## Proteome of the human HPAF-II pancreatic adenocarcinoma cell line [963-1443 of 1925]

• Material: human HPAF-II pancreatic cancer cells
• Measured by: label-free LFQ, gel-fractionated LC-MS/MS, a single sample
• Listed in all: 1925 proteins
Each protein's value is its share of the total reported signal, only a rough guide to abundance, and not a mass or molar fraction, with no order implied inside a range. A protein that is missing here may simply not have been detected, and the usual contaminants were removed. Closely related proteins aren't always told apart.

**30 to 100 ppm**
gene	protein id	protein name
ABHD12	Q8N2K0	Lysophosphatidylserine lipase ABHD12
ACACA/ACACB	Q13085	Acetyl-CoA carboxylase 1
ACADM	P11310	Medium-chain specific acyl-CoA dehydrogenase, mitochondrial
ACBD3	Q9H3P7	Golgi resident protein GCP60
ACOT7	O00154	Cytosolic acyl coenzyme A thioester hydrolase
ACSF2	Q96CM8	Medium-chain acyl-CoA ligase ACSF2, mitochondrial
ADAM10	O14672	Disintegrin and metalloproteinase domain-containing protein 10
ADAM9	Q13443	Disintegrin and metalloproteinase domain-containing protein 9
ADD3	Q9UEY8	Gamma-adducin
ADISSP	Q9GZN8	Adipose-secreted signaling protein
ADK	P55263	Adenosine kinase
ADRM1	Q16186	Proteasomal ubiquitin receptor ADRM1
ADSL	P30566	Adenylosuccinate lyase
AKAP12	Q02952	A-kinase anchor protein 12
AKR1B1	P15121	Aldo-keto reductase family 1 member B1
AKR7A2	O43488	Aflatoxin B1 aldehyde reductase member 2
ALDH16A1	Q8IZ83	Aldehyde dehydrogenase family 16 member A1
ALDH1B1	P30837	Aldehyde dehydrogenase X, mitochondrial
ALDH4A1	P30038	Delta-1-pyrroline-5-carboxylate dehydrogenase, mitochondrial
ALDH6A1	Q02252	Methylmalonate-semialdehyde/malonate-semialdehyde dehydrogenase [acylating], mitochondrial
AMPD2	Q01433	AMP deaminase 2
ANXA6	P08133	Annexin A6
AP1B1	Q10567	AP-1 complex subunit beta-1
AP3D1	O14617	AP-3 complex subunit delta-1
APEH	P13798	Acylamino-acid-releasing enzyme
APOB	P04114	Apolipoprotein B-100
APOO	Q9BUR5	MICOS complex subunit MIC26
APOOL	Q6UXV4	MICOS complex subunit MIC27
ARFGAP2	Q8N6H7	ADP-ribosylation factor GTPase-activating protein 2
ARFGEF1	Q9Y6D6	Brefeldin A-inhibited guanine nucleotide-exchange protein 1
ARHGAP18	Q8N392	Rho GTPase-activating protein 18
ARHGAP4	P98171	Rho GTPase-activating protein 4
ARHGEF1	Q92888	Rho guanine nucleotide exchange factor 1
ARMT1	Q9H993	Damage-control phosphatase ARMT1
ATG7	O95352	Ubiquitin-like modifier-activating enzyme ATG7
ATP5PF	P18859	ATP synthase peripheral stalk subunit F6, mitochondrial
ATP6V0D1	P61421	V-type proton ATPase subunit d 1
ATXN10	Q9UBB4	Ataxin-10
BCAP29	Q9UHQ4	B-cell receptor-associated protein 29
BCL2L1	Q07817	Bcl-2-like protein 1
BLVRA	P53004	Biliverdin reductase A
BPHL	Q86WA6	Serine hydrolase BPHL
BST2	Q10589	Bone marrow stromal antigen 2
C11orf54	Q9H0W9	Ester hydrolase C11orf54
CAV1	Q03135	Caveolin-1
CBR4	Q8N4T8	3-oxoacyl-[acyl-carrier-protein] reductase
CCAR2	Q8N163	Cell cycle and apoptosis regulator protein 2
CCDC124	Q96CT7	Coiled-coil domain-containing protein 124
CCDC47	Q96A33	PAT complex subunit CCDC47
CD44	P16070	CD44 antigen
CD63	P08962	CD63 antigen
CDKN2A	Q8N726	Tumor suppressor ARF
CEACAM1	P13688	Cell adhesion molecule CEACAM1
CEP170B	Q9Y4F5	Centrosomal protein of 170 kDa protein B
CHCHD6	Q9BRQ6	MICOS complex subunit MIC25
CHLSN	Q9BRJ6	Protein cholesin
CIAO2B	Q9Y3D0	Cytosolic iron-sulfur assembly component 2B
CIAPIN1	Q6FI81	Anamorsin
CISD1	Q9NZ45	CDGSH iron-sulfur domain-containing protein 1
CLPP	Q16740	ATP-dependent Clp protease proteolytic subunit, mitochondrial
CMAS	Q8NFW8	N-acylneuraminate cytidylyltransferase
CMC2	Q9NRP2	COX assembly mitochondrial protein 2 homolog
CNOT9	Q92600	CCR4-NOT transcription complex subunit 9
COA4	Q9NYJ1	Cytochrome c oxidase assembly factor 4 homolog, mitochondrial
COA7	Q96BR5	Cytochrome c oxidase assembly factor 7
COG4	Q9H9E3	Conserved oligomeric Golgi complex subunit 4
COLGALT1	Q8NBJ5	Procollagen galactosyltransferase 1
COPS4	Q9BT78	COP9 signalosome complex subunit 4
COPS7A	Q9UBW8	COP9 signalosome complex subunit 7a
COPS7B	Q9H9Q2	COP9 signalosome complex subunit 7b
COQ6	Q9Y2Z9	Ubiquinone biosynthesis monooxygenase COQ6, mitochondrial
CORO1A	P31146	Coronin-1A
CORO7/PAM16	P57737	Coronin-7
CPPED1	Q9BRF8	Serine/threonine-protein phosphatase CPPED1
CPSF3	Q9UKF6	Cleavage and polyadenylation specificity factor subunit 3
CPSF6	Q16630	Cleavage and polyadenylation specificity factor subunit 6
CRYBG1	Q9Y4K1	Beta/gamma crystallin domain-containing protein 1
CTBP1	Q13363	C-terminal-binding protein 1
CTPS1	P17812	CTP synthase 1
CTSH	P09668	Pro-cathepsin H
CTSZ	Q9UBR2	Cathepsin Z
CYBA	P13498	Cytochrome b-245 light chain
DAP3	P51398	Small ribosomal subunit protein mS29
DCPS	Q96C86	m7GpppX diphosphatase
DCTN1	Q14203	Dynactin subunit 1
DCTN3	O75935	Dynactin subunit 3
DCXR	Q7Z4W1	L-xylulose reductase
DDX23	Q9BUQ8	Probable ATP-dependent RNA helicase DDX23
DDX60	Q8IY21	Probable ATP-dependent RNA helicase DDX60
DLAT	P10515	Dihydrolipoyllysine-residue acetyltransferase component of pyruvate dehydrogenase complex, mitochondrial
DNAJA3	Q96EY1	DnaJ homolog subfamily A member 3, mitochondrial
DNAJC10	Q8IXB1	DnaJ homolog subfamily C member 10
DNAJC13	O75165	DnaJ homolog subfamily C member 13
DNAJC2	Q99543	DnaJ homolog subfamily C member 2
DNMT1	P26358	DNA (cytosine-5)-methyltransferase 1
DPM1	O60762	Dolichol-phosphate mannosyltransferase subunit 1
DPP4	P27487	Dipeptidyl peptidase 4
DUSP23	Q9BVJ7	Dual specificity protein phosphatase 23
EDC4	Q6P2E9	Enhancer of mRNA-decapping protein 4
EEF1A1/EEF1A1P5	P68104	Elongation factor 1-alpha 1
EHD4	Q9H223	EH domain-containing protein 4
EIF2B1	Q14232	Translation initiation factor eIF2B subunit alpha
EMC1	Q8N766	ER membrane protein complex subunit 1
EMC2	Q15006	ER membrane protein complex subunit 2
EML2	O95834	Echinoderm microtubule-associated protein-like 2
ENDOD1	O94919	Endonuclease domain-containing 1 protein
ENOPH1	Q9UHY7	Enolase-phosphatase E1
EPS8L1	Q8TE68	Epidermal growth factor receptor kinase substrate 8-like protein 1
ERAP1	Q9NZ08	Endoplasmic reticulum aminopeptidase 1
ERG28	Q9UKR5	Ergosterol biosynthetic protein 28 homolog
ERGIC1	Q969X5	Endoplasmic reticulum-Golgi intermediate compartment protein 1
ERMP1	Q7Z2K6	Endoplasmic reticulum metallopeptidase 1
EXOSC1	Q9Y3B2	Exosome complex component CSL4
EXOSC4	Q9NPD3	Exosome complex component RRP41
EXOSC6	Q5RKV6	Exosome complex component MTR3
F11R	Q9Y624	Junctional adhesion molecule A
FADD	Q13158	FAS-associated death domain protein
FAHD1	Q6P587	Oxaloacetate tautomerase FAHD1, mitochondrial
FAM114A1	Q8IWE2	Protein NOXP20
FAM136A	Q96C01	Protein FAM136A
FAM98A	Q8NCA5	Protein FAM98A
FAM98B	Q52LJ0	Protein FAM98B
FAT1	Q14517	Protocadherin Fat 1
FBLIM1	Q8WUP2	Filamin-binding LIM protein 1
FDXR	P22570	NADPH:adrenodoxin oxidoreductase, mitochondrial
FKBP10	Q96AY3	Peptidyl-prolyl cis-trans isomerase FKBP10
FLYWCH2/FLYWCH1	Q96CP2	FLYWCH family member 2
FNTA	P49354	Protein farnesyltransferase/geranylgeranyltransferase type-1 subunit alpha
FTL	P02792	Ferritin light chain
G3BP2	Q9UN86	Ras GTPase-activating protein-binding protein 2
GAA	P10253	Lysosomal alpha-glucosidase
GADD45GIP1	Q8TAE8	Large ribosomal subunit protein mL64
GATAD2A	Q86YP4	Transcriptional repressor p66-alpha
GBP1/GBP3	P32455	Guanylate-binding protein 1
GDPD3	Q7L5L3	Lysophospholipase D GDPD3
GEMIN5	Q8TEQ6	Gem-associated protein 5
GFM1	Q96RP9	Elongation factor G, mitochondrial
GM2A	P17900	Ganglioside GM2 activator
GNPDA1	P46926	Glucosamine-6-phosphate deaminase 1
GOLGA3	Q08378	Golgin subfamily A member 3
GOLGA4	Q13439	Golgin subfamily A member 4
GOLGB1	Q14789	Golgin subfamily B member 1
GOSR1	O95249	Golgi SNAP receptor complex member 1
GPS1	Q13098	COP9 signalosome complex subunit 1
GPX1	P07203	Glutathione peroxidase 1
GPX8	Q8TED1	Probable glutathione peroxidase 8
GSDMD	P57764	Gasdermin-D
GSTZ1	O43708	Maleylacetoacetate isomerase
H1-10	Q92522	Histone H1.10
HACD2	Q6Y1H2	Very-long-chain (3R)-3-hydroxyacyl-CoA dehydratase 2
HADH	Q16836	Hydroxyacyl-coenzyme A dehydrogenase, mitochondrial
HEATR1	Q9H583	HEAT repeat-containing protein 1
HECTD1	Q9ULT8	E3 ubiquitin-protein ligase HECTD1
HEXIM1	O94992	Protein HEXIM1
HIBCH	Q6NVY1	3-hydroxyisobutyryl-CoA hydrolase, mitochondrial
HKDC1	Q2TB90	Hexokinase HKDC1
HLA-B	P01889	HLA class I histocompatibility antigen, B alpha chain
HLA-C	P10321	HLA class I histocompatibility antigen, C alpha chain
HM13	Q8TCT9	Signal peptide peptidase
HMGA2	P52926	High mobility group protein HMGI-C
HMOX2	P30519	Heme oxygenase 2
HSD17B8	Q92506	(3R)-3-hydroxyacyl-CoA dehydrogenase
HSPG2	P98160	Basement membrane-specific heparan sulfate proteoglycan core protein
IAH1	Q2TAA2	Isoamyl acetate-hydrolyzing esterase 1 homolog
IDE	P14735	Insulin-degrading enzyme
IDH3B	O43837	Isocitrate dehydrogenase [NAD] subunit beta, mitochondrial
IFIT1	P09914	Antiviral innate immune response effector IFIT1
IFIT3	O14879	Interferon-induced protein with tetratricopeptide repeats 3
IFT25	Q9Y547	Intraflagellar transport protein 25 homolog
IPO4	Q8TEX9	Importin-4
IPO5	O00410	Importin-5
IRF9	Q00978	Interferon regulatory factor 9
ITGA3	P26006	Integrin alpha-3
IVD	P26440	Isovaleryl-CoA dehydrogenase, mitochondrial
KLC1	Q07866	Kinesin light chain 1
KPNA2	P52292	Importin subunit alpha-1
KPNA3	O00505	Importin subunit alpha-4
LAMA3	Q16787	Laminin subunit alpha-3
LAMA5	O15230	Laminin subunit alpha-5
LAMTOR3	Q9UHA4	Ragulator complex protein LAMTOR3
LARP1	Q6PKG0	La-related protein 1
LETM1	O95202	Mitochondrial proton/calcium exchanger protein
LMAN2	Q12907	Vesicular integral-membrane protein VIP36
LNPEP	Q9UIQ6	Leucyl-cystinyl aminopeptidase
LONP1	P36776	Lon protease homolog, mitochondrial
LRCH4	O75427	Leucine-rich repeat and calponin homology domain-containing protein 4
LRRC57	Q8N9N7	Leucine-rich repeat-containing protein 57
LSM4	Q9Y4Z0	U6 snRNA-associated Sm-like protein LSm4
LXN	Q9BS40	Latexin
M6PR	P20645	Cation-dependent mannose-6-phosphate receptor
MACF1	Q9UPN3	Microtubule-actin cross-linking factor 1, isoforms 1/2/3/4/5
MAGT1	Q9H0U3	Dolichyl-diphosphooligosaccharide--protein glycosyltransferase subunit MAGT1
MAOB	P27338	Amine oxidase [flavin-containing] B
MAPK1	P28482	Mitogen-activated protein kinase 1
MGLL	Q99685	Monoglyceride lipase
MKI67	P46013	Proliferation marker protein Ki-67
MLKL	Q8NB16	Mixed lineage kinase domain-like protein
MMGT1	Q8N4V1	ER membrane protein complex subunit 5
MOGS	Q13724	Mannosyl-oligosaccharide glucosidase
MPDU1	O75352	Mannose-P-dolichol utilization defect 1 protein
MPRIP	Q6WCQ1	Myosin phosphatase Rho-interacting protein
MRE11	P49959	Double-strand break repair protein MRE11
MRPL23	Q16540	Large ribosomal subunit protein uL23m
MRPL28	Q13084	Large ribosomal subunit protein bL28m
MRPL4	Q9BYD3	Large ribosomal subunit protein uL4m
MRPL41	Q8IXM3	Large ribosomal subunit protein mL41
MRPL47	Q9HD33	Large ribosomal subunit protein uL29m
MRPL50	Q8N5N7	Large ribosomal subunit protein mL50
MRPL53	Q96EL3	Large ribosomal subunit protein mL53
MRPL58	Q14197	Large ribosomal subunit protein mL62
MRPS11	P82912	Small ribosomal subunit protein uS11m
MRPS18B	Q9Y676	Small ribosomal subunit protein mS40
MRPS2	Q9Y399	Small ribosomal subunit protein uS2m
MRPS7	Q9Y2R9	Small ribosomal subunit protein uS7m
MSLN	Q13421	Mesothelin
MSRA	Q9UJ68	Mitochondrial peptide methionine sulfoxide reductase
MTDH	Q86UE4	Protein LYRIC
MUC13	Q9H3R2	Mucin-13
MVD	P53602	Diphosphomevalonate decarboxylase
MYO1B	O43795	Unconventional myosin-Ib
MYO1D	O94832	Unconventional myosin-Id
MYO1E	Q12965	Unconventional myosin-Ie
MYO7B	Q6PIF6	Unconventional myosin-VIIb
NAGK	Q9UJ70	N-acetyl-D-glucosamine kinase
NAPA	P54920	Alpha-soluble NSF attachment protein
NCBP2	P52298	Nuclear cap-binding protein subunit 2
NDRG1	Q92597	Protein NDRG1
NDUFA10	O95299	NADH dehydrogenase [ubiquinone] 1 alpha subcomplex subunit 10, mitochondrial
NDUFA12	Q9UI09	NADH dehydrogenase [ubiquinone] 1 alpha subcomplex subunit 12
NDUFB3	O43676	NADH dehydrogenase [ubiquinone] 1 beta subcomplex subunit 3
NDUFB4	O95168	NADH dehydrogenase [ubiquinone] 1 beta subcomplex subunit 4
NDUFB7	P17568	NADH dehydrogenase [ubiquinone] 1 beta subcomplex subunit 7
NDUFS2	O75306	NADH dehydrogenase [ubiquinone] iron-sulfur protein 2, mitochondrial
NDUFS5	O43920	NADH dehydrogenase [ubiquinone] iron-sulfur protein 5
NDUFS6	O75380	NADH dehydrogenase [ubiquinone] iron-sulfur protein 6, mitochondrial
NDUFS8	O00217	NADH dehydrogenase [ubiquinone] iron-sulfur protein 8, mitochondrial
NDUFV1	P49821	NADH dehydrogenase [ubiquinone] flavoprotein 1, mitochondrial
NECAP2	Q9NVZ3	Adaptin ear-binding coat-associated protein 2
NEK7	Q8TDX7	Serine/threonine-protein kinase Nek7
NIF3L1	Q9GZT8	NIF3-like protein 1
NIT1	Q86X76	Deaminated glutathione amidase
NNT	Q13423	NAD(P) transhydrogenase, mitochondrial
NOL3	O60936	Nucleolar protein 3
NOP16	Q9Y3C1	Nucleolar protein 16
NT5C	Q8TCD5	5'(3')-deoxyribonucleotidase, cytosolic type
NTMT1	Q9BV86	N-terminal Xaa-Pro-Lys N-methyltransferase 1
NUP107	P57740	Nuclear pore complex protein Nup107
NUP133	Q8WUM0	Nuclear pore complex protein Nup133
NUP155	O75694	Nuclear pore complex protein Nup155
NUP210	Q8TEM1	Nuclear pore membrane glycoprotein 210
NUP214	P35658	Nuclear pore complex protein Nup214
NUP50	Q9UKX7	Nuclear pore complex protein Nup50
OAS1	P00973	2'-5'-oligoadenylate synthase 1
OASL	Q15646	2'-5'-oligoadenylate synthase-like protein
OCIAD1	Q9NX40	OCIA domain-containing protein 1
OGFR	Q9NZT2	Opioid growth factor receptor
OVCA2	Q8WZ82	Esterase OVCA2
P4HA2	O15460	Prolyl 4-hydroxylase subunit alpha-2
PALM2AKAP2	Q9Y2D5	PALM2-AKAP2 fusion protein
PARP9	Q8IXQ6	Protein mono-ADP-ribosyltransferase PARP9
PAWR	Q96IZ0	PRKC apoptosis WT1 regulator protein
PBDC1	Q9BVG4	Protein PBDC1
PCYOX1	Q9UHG3	Prenylcysteine oxidase 1
PDCD4	Q53EL6	Programmed cell death protein 4
PDCL3	Q9H2J4	Phosducin-like protein 3
PEPD	P12955	Xaa-Pro dipeptidase
PFAS	O15067	Phosphoribosylformylglycinamidine synthase
PHLDA2	Q53GA4	Pleckstrin homology-like domain family A member 2
PIN4	Q9Y237	Peptidyl-prolyl cis-trans isomerase NIMA-interacting 4
PITRM1	Q5JRX3	Presequence protease, mitochondrial
PKN2	Q16513	Serine/threonine-protein kinase N2
PLAC8	Q9NZF1	Placenta-specific gene 8 protein
PLBD1	Q6P4A8	Phospholipase B-like 1
PLCB3	Q01970	1-phosphatidylinositol 4,5-bisphosphate phosphodiesterase beta-3
PLEKHA1	Q9HB21	Pleckstrin homology domain-containing family A member 1
PLXNB2	O15031	Plexin-B2
PML	P29590	Protein PML
PNKD	Q8N490	Probable thioesterase PNKD
POLDIP3	Q9BY77	Polymerase delta-interacting protein 3
PPID	Q08752	Peptidyl-prolyl cis-trans isomerase D
PPP1R14B/LIMK2	Q96C90	Protein phosphatase 1 regulatory subunit 14B
PPP5C	P53041	Serine/threonine-protein phosphatase 5
PPT1	P50897	Palmitoyl-protein thioesterase 1
PRKAR1A	P10644	cAMP-dependent protein kinase type I-alpha regulatory subunit
PRKAR2A	P13861	cAMP-dependent protein kinase type II-alpha regulatory subunit
PRPF4	O43172	U4/U6 small nuclear ribonucleoprotein Prp4
PRPF40A	O75400	Pre-mRNA-processing factor 40 homolog A
PRRC1	Q96M27	Protein PRRC1
PRXL2A	Q9BRX8	Peroxiredoxin-like 2A
PSMG1	O95456	Proteasome assembly chaperone 1
PSMG2	Q969U7	Proteasome assembly chaperone 2
PSPH	P78330	Phosphoserine phosphatase
PTGES	O14684	Prostaglandin E synthase
PTGES2	Q9H7Z7	Prostaglandin E synthase 2
PTGR1	Q14914	Prostaglandin reductase 1
PTPN12	Q05209	Tyrosine-protein phosphatase non-receptor type 12
PTTG1IP	P53801	Pituitary tumor-transforming gene 1 protein-interacting protein
PYCR1	P32322	Pyrroline-5-carboxylate reductase 1, mitochondrial
RAB32	Q13637	Ras-related protein Rab-32
RABAC1	Q9UI14	Prenylated Rab acceptor protein 1
RAE1	P78406	mRNA export factor RAE1
RBBP9	O75884	Serine hydrolase RBBP9
RBM15	Q96T37	RNA-binding protein 15
RER1	O15258	Protein RER1
RFC2	P35250	Replication factor C subunit 2
RFC3	P40938	Replication factor C subunit 3
RGS10	O43665	Regulator of G-protein signaling 10
RHEB	Q15382	GTP-binding protein Rheb
RNF114	Q9Y508	E3 ubiquitin-protein ligase RNF114
RPA1	P27694	Replication protein A 70 kDa DNA-binding subunit
RPIA	P49247	Ribose-5-phosphate isomerase
RPL28	P46779	Large ribosomal subunit protein eL28
RPP25	Q9BUL9	Ribonuclease P protein subunit p25
RRM1	P23921	Ribonucleoside-diphosphate reductase large subunit
RSL1D1	O76021	Ribosomal L1 domain-containing protein 1
SAE1	Q9UBE0	SUMO-activating enzyme subunit 1
SAMM50	Q9Y512	Sorting and assembly machinery component 50 homolog
SART1	O43290	U4/U6.U5 tri-snRNP-associated protein 1
SCAMP2	O15127	Secretory carrier-associated membrane protein 2
SCARB2	Q14108	Lysosome membrane protein 2
SCCPDH	Q8NBX0	Saccharopine dehydrogenase-like oxidoreductase
SCD	O00767	Stearoyl-CoA desaturase
SCO2	O43819	Protein SCO2 homolog, mitochondrial
SDC1	P18827	Syndecan-1
SDCBP2	Q9H190	Syntenin-2
SDF2	Q99470	Stromal cell-derived factor 2
SDF4	Q9BRK5	45 kDa calcium-binding protein
SEC13	P55735	Protein SEC13 homolog
SEC23IP	Q9Y6Y8	SEC23-interacting protein
SEC24C	P53992	Protein transport protein Sec24C
SEC31A	O94979	Protein transport protein Sec31A
SEPTIN10	Q9P0V9	Septin-10
SEPTIN8	Q92599	Septin-8
SGPL1	O95470	Sphingosine-1-phosphate lyase 1
SH3BGRL	O75368	Adapter SH3BGRL
SH3BGRL2	Q9UJC5	SH3 domain-binding glutamic acid-rich-like protein 2
SKIC3	Q6PGP7	Superkiller complex protein 3
SKIC8	Q9GZS3	Superkiller complex protein 8
SLC16A3	O15427	Monocarboxylate transporter 4
SLC25A22	Q9H936	Mitochondrial glutamate carrier 1
SLC30A7	Q8NEW0	Zinc transporter 7
SLC7A5	Q01650	Large neutral amino acids transporter small subunit 1
SLK	Q9H2G2	STE20-like serine/threonine-protein kinase
SMAGP	Q0VAQ4	Small cell adhesion glycoprotein
SMC4	Q9NTJ3	Structural maintenance of chromosomes protein 4
SMCHD1	A6NHR9	Structural maintenance of chromosomes flexible hinge domain-containing protein 1
SP100	P23497	Nuclear autoantigen Sp-100
SPAG9	O60271	C-Jun-amino-terminal kinase-interacting protein 4
SPRYD4	Q8WW59	SPRY domain-containing protein 4
SPTBN2	O15020	Spectrin beta chain, non-erythrocytic 2
SPTLC2	O15270	Serine palmitoyltransferase 2
SQSTM1	Q13501	Sequestosome-1
SRA1	Q9HD15	Steroid receptor RNA activator 1
SRSF11	Q05519	Serine/arginine-rich splicing factor 11
SSH3	Q8TE77	Protein phosphatase Slingshot homolog 3
ST13/ST13P5/ST13P4	P50502	Hsc70-interacting protein
STAMBP	O95630	STAM-binding protein
STAT6	P42226	Signal transducer and activator of transcription 6
STOM	P27105	Stomatin
STOML2	Q9UJZ1	Stomatin-like protein 2, mitochondrial
STRN3	Q13033	Striatin-3
STT3B	Q8TCJ2	Dolichyl-diphosphooligosaccharide--protein glycosyltransferase subunit STT3B
STX12	Q86Y82	Syntaxin-12
STX4	Q12846	Syntaxin-4
STX7	O15400	Syntaxin-7
SUCLA2	Q9P2R7	Succinate--CoA ligase [ADP-forming] subunit beta, mitochondrial
SUPT5H	O00267	Transcription elongation factor SPT5
SUPT6H	Q7KZ85	Transcription elongation factor SPT6
SYNE1	Q8NF91	Nesprin-1
SYTL2	Q9HCH5	Synaptotagmin-like protein 2
TEP1	Q99973	Telomerase protein component 1
TGOLN2	O43493	Trans-Golgi network integral membrane protein 2
THOP1	P52888	Thimet oligopeptidase
TIGAR	Q9NQ88	Fructose-2,6-bisphosphatase TIGAR
TIMM29	Q9BSF4	Mitochondrial import inner membrane translocase subunit Tim29
TIMP1	P01033	Metalloproteinase inhibitor 1
TLN1	Q9Y490	Talin-1
TMED1	Q13445	Transmembrane emp24 domain-containing protein 1
TMEM109	Q9BVC6	Voltage-gated monoatomic cation channel TMEM109
TMEM43	Q9BTV4	Transmembrane protein 43
TNFAIP2	Q03169	Tumor necrosis factor alpha-induced protein 2
TOLLIP	Q9H0E2	Toll-interacting protein
TOP2B	Q02880	DNA topoisomerase 2-beta
TP53I3	Q53FA7	Quinone oxidoreductase PIG3
TPMT	P51580	Thiopurine S-methyltransferase
TPP1	O14773	Tripeptidyl-peptidase 1
TPX2	Q9ULW0	Targeting protein for Xklp2
TRAPPC3	O43617	Trafficking protein particle complex subunit 3
TRIP10	Q15642	Cdc42-interacting protein 4
TRIP11	Q15643	Thyroid receptor-interacting protein 11
TRMT10C	Q7L0Y3	tRNA methyltransferase 10 homolog C
TSG101	Q99816	Tumor susceptibility gene 101 protein
TUBA1C/TUBA4B	Q9BQE3	Tubulin alpha-1C chain
TUBB6	Q9BUF5	Tubulin beta-6 chain
TXNDC9	O14530	Thioredoxin domain-containing protein 9
UAP1	Q16222	UDP-N-acetylhexosamine pyrophosphorylase
UBA2	Q9UBT2	SUMO-activating enzyme subunit 2
UBA5	Q9GZZ9	Ubiquitin-like modifier-activating enzyme 5
UBA6	A0AVT1	Ubiquitin-like modifier-activating enzyme 6
UBE2L6	O14933	Ubiquitin/ISG15-conjugating enzyme E2 L6
UCHL5	Q9Y5K5	Ubiquitin carboxyl-terminal hydrolase isozyme L5
UQCC1	Q9NVA1	Ubiquinol-cytochrome c reductase complex assembly factor 1
UQCC2	Q9BRT2	Ubiquinol-cytochrome c reductase complex assembly factor 2
UROD	P06132	Uroporphyrinogen decarboxylase
VPS26A	O75436	Vacuolar protein sorting-associated protein 26A
WASHC2A/WASHC2C	Q641Q2	WASH complex subunit 2A
WDR43	Q15061	WD repeat-containing protein 43
YAP1	P46937	Transcriptional coactivator YAP1
YBX3	P16989	Y-box-binding protein 3
YKT6	O15498	Synaptobrevin homolog YKT6
YRDC	Q86U90	Threonylcarbamoyl-AMP synthase

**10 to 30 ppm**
symbol	protein id	protein name
ACO1	P21399	Cytoplasmic aconitate hydratase
ADGRE5/ADGRE2	P48960	Adhesion G protein-coupled receptor E5
ADNP	Q9H2P0	Activity-dependent neuroprotector homeobox protein
AGFG1	P52594	Arf-GAP domain and FG repeat-containing protein 1
AP1G2	O75843	AP-1 complex subunit gamma-like 2
ARFGEF2	Q9Y6D5	Brefeldin A-inhibited guanine nucleotide-exchange protein 2
C2orf49	Q9BVC5	Ashwin
CASP8	Q14790	Caspase-8
CDIPT	O14735	CDP-diacylglycerol--inositol 3-phosphatidyltransferase
CHCHD4	Q8N4Q1	Mitochondrial intermembrane space import and assembly protein 40
COASY	Q13057	Bifunctional coenzyme A synthase
CRYZL1	O95825	Quinone oxidoreductase-like protein 1
DDRGK1	Q96HY6	DDRGK domain-containing protein 1
DGKA	P23743	Diacylglycerol kinase alpha
DIP2B/DIP2C	Q9P265	Disco-interacting protein 2 homolog B
DPYSL2	Q16555	Dihydropyrimidinase-related protein 2
EHBP1	Q8NDI1	EH domain-binding protein 1
EMC10	Q5UCC4	ER membrane protein complex subunit 10
EXOSC5	Q9NQT4	Exosome complex component RRP46
FAM83H	Q6ZRV2	Protein FAM83H
FKBP8	Q14318	Peptidyl-prolyl cis-trans isomerase FKBP8
GALNT7	Q86SF2	N-acetylgalactosaminyltransferase 7
GBF1	Q92538	Golgi-specific brefeldin A-resistance guanine nucleotide exchange factor 1
GMPR2	Q9P2T1	GMP reductase 2
GNS	P15586	N-acetylglucosamine-6-sulfatase
HACD3	Q9P035	Very-long-chain (3R)-3-hydroxyacyl-CoA dehydratase 3
HDHD5	Q9BXW7	Haloacid dehalogenase-like hydrolase domain-containing 5
HMGCL	P35914	Hydroxymethylglutaryl-CoA lyase, mitochondrial
HSPA14	Q0VDF9	Heat shock 70 kDa protein 14
ISOC2	Q96AB3	Isochorismatase domain-containing protein 2
LHPP	Q9H008	Phospholysine phosphohistidine inorganic pyrophosphate phosphatase
LRPAP1	P30533	Alpha-2-macroglobulin receptor-associated protein
MAVS	Q7Z434	Mitochondrial antiviral-signaling protein
MBOAT7	Q96N66	Membrane-bound acylglycerophosphatidylinositol O-acyltransferase MBOAT7
MDP1	Q86V88	Magnesium-dependent phosphatase 1
MGME1	Q9BQP7	Mitochondrial genome maintenance exonuclease 1
MPST	P25325	3-mercaptopyruvate sulfurtransferase
MTX1	Q13505	Metaxin-1
MVK	Q03426	Mevalonate kinase
NCBP1	Q09161	Nuclear cap-binding protein subunit 1
NDRG3	Q9UGV2	Protein NDRG3
NHLRC2	Q8NBF2	NHL repeat-containing protein 2
NLN	Q9BYT8	Neurolysin, mitochondrial
NOP2	P46087	28S rRNA (cytosine(4447)-C(5))-methyltransferase
NR2C2AP	Q86WQ0	Nuclear receptor 2C2-associated protein
NUBP2	Q9Y5Y2	Cytosolic Fe-S cluster assembly factor NUBP2
NUBPL	Q8TB37	Iron-sulfur cluster transfer protein NUBPL
NUDT16	Q96DE0	U8 snoRNA-decapping enzyme
NUP35	Q8NFH5	Nucleoporin NUP35
OSBPL3	Q9H4L5	Oxysterol-binding protein-related protein 3
PMPCB	O75439	Mitochondrial-processing peptidase subunit beta
PRKCD	Q05655	Protein kinase C delta type
RAB3GAP1	Q15042	Rab3 GTPase-activating protein catalytic subunit
RAP1GDS1	P52306	Rap1 GTPase-GDP dissociation stimulator 1
RBM19	Q9Y4C8	Probable RNA-binding protein 19
RIGI	O95786	Antiviral innate immune response receptor RIG-I
RNASEH1	O60930	Ribonuclease H1
ROCK1	Q13464	Rho-associated protein kinase 1
SNX9	Q9Y5X1	Sorting nexin-9
SPINT2	O43291	Kunitz-type protease inhibitor 2
STING1	Q86WV6	Stimulator of interferon genes protein
STXBP3	O00186	Syntaxin-binding protein 3
SVIP	Q8NHG7	Small VCP/p97-interacting protein
TIMM50	Q3ZCQ8	Mitochondrial import inner membrane translocase subunit TIM50
TM9SF4	Q92544	Transmembrane 9 superfamily member 4
TMA16	Q96EY4	Translation machinery-associated protein 16
TPP2	P29144	Tripeptidyl-peptidase 2
TRIP4	Q15650	Activating signal cointegrator 1
UNC45A	Q9H3U1	Protein unc-45 homolog A
ZC3H11A	O75152	Zinc finger CCCH domain-containing protein 11A